## uqcrc2 – Ubiquinol-cytochrome c reductase core protein 2 in Xenopus tropicalis

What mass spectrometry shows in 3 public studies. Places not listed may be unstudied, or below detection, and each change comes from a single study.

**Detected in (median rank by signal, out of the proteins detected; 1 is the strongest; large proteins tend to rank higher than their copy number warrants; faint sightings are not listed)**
• embryo  rank 170 of 1900 (1 study)
• toe tip  rank 420 of 2300 (1 study)
• toe tip with claw  rank 500 of 2100 (1 study)
• back skin  rank 550 of 2100 (1 study)

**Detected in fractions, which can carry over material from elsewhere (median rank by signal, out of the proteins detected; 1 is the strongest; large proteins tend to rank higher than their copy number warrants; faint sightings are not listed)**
• skin, stratum corneum  rank 320 of 1200 (1 study)